Arabidopsis thaliana VPS45 (Vacuolar protein sorting-associated protein 45 homolog)

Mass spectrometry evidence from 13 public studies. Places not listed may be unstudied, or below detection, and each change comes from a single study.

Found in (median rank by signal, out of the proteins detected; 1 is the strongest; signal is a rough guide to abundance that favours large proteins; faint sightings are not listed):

- leaf epidermis (Arabidopsis thaliana with Fusarium graminearum) | no. 1500 of 3600 (1 study)
- root | no. 3000 of 7100 (4 studies, 1500 to 4400)
- leaf epidermis | no. 2300 of 3700 (1 study)
- cell suspension culture | no. 2600 of 4800 (1 study)
- seed | no. 3500 of 7800 (1 study)

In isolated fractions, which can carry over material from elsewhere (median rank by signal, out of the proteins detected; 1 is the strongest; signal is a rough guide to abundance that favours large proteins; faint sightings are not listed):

- cultured cells, clathrin-coated vesicles | no. 90 of 3400 (1 study)
- root, plasma membrane | no. 1000 of 4800 (1 study)
- seed, monosomes | no. 1700 of 6300 (1 study)

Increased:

- leaves of 28-day-old Arabidopsis thaliana plants; pNHP1 line vs wild type: quantified only in pNHP1 (n=3)
- Arabidopsis thaliana plants; nitrogen starvation vs control with nitrogen, in atg5 knockout: 1.8x (n=4)

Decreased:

- whole seedlings of Arabidopsis thaliana Col-0 grown 3 days in the dark; 72 h white light vs 0 h (etiolated): 2.2x (n=3)
- Arabidopsis thaliana plants; carbon starvation vs control with carbon, in atg5 knockout: 1.6x (n=4)
- Arabidopsis thaliana plants; carbon starvation vs control with carbon, in atg8 nine-gene mutant: 1.6x (n=4)